# I79_003752 – Protein GOLM2, Cricetulus griseus

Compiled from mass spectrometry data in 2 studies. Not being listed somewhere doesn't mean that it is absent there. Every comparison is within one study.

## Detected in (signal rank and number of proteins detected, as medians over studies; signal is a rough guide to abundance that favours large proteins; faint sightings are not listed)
CHO-K1GS cells | rank 2700 of 4700 (1 study)
CHO-K1 cells | rank 3400 of 5000 (2 studies, 3000 to 3800)

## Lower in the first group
non-antibody-producing CHO-K1GS cells grown in shake-flask culture | stationary phase (168 h) vs exponential growth phase (96 h) | 2.1x (n=4)